Title: PA3328 – Probable FAD-dependent monooxygenase, Pseudomonas aeruginosa

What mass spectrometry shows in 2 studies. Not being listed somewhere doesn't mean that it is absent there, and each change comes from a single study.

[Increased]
• aztreonam (4 h) vs untreated 4 h control — Pseudomonas aeruginosa clinical isolate LESB58 grown in cation-adjusted Mueller-Hinton broth — 1.7-fold (n=4)
• carbenicillin (4 h) vs untreated 4 h control — Pseudomonas aeruginosa clinical isolate LESB58 grown in cation-adjusted Mueller-Hinton broth — 1.8-fold (n=4)
• piperacillin (4 h) vs untreated 4 h control — Pseudomonas aeruginosa clinical isolate LESB58 grown in cation-adjusted Mueller-Hinton broth — 1.8-fold (n=4)

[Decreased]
• oxaborole-resistant mutant 5 vs wild type — Pseudomonas aeruginosa cultured in LB medium to early stationary phase — 1.7-fold (n=4)
• oxaborole-resistant mutant 7 vs wild type — Pseudomonas aeruginosa cultured in LB medium to early stationary phase — 1.6-fold (n=4)
• oxaborole-resistant mutant 10 vs wild type — Pseudomonas aeruginosa cultured in LB medium to early stationary phase — 2.1-fold (n=4)
• oxaborole-resistant mutant 11 vs wild type — Pseudomonas aeruginosa cultured in LB medium to early stationary phase — 3.8-fold (n=4)